26S proteasome regulatory subunit 10B (psmc6), Danio rerio

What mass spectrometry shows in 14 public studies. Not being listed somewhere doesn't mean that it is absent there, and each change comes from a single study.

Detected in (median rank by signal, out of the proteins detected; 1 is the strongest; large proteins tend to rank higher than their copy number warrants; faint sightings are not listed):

sperm	no. 99 of 4700 (1 study)
PAC2 cells	no. 390 of 6400 (1 study)
embryo	no. 330 of 2700 (2 studies, 260 to 400)
atrium	no. 650 of 5300 (1 study)
larva	no. 340 of 1300 (1 study)
ventricle	no. 670 of 5000 (1 study)
testis	no. 360 of 1100 (1 study)
larval trunk	no. 950 of 5700 (1 study)
eye	no. 700 of 2700 (1 study)
liver	no. 1000 of 5200 (1 study)
endothelial cells	no. 630 of 2000 (1 study)
gastrointestinal tract	no. 740 of 1700 (1 study)
heart	no. 700 of 1200 (1 study)

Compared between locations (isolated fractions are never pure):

lens of adult wild-type AB zebrafish; lens nucleus vs lens cortex: 1.6× lower (n=3)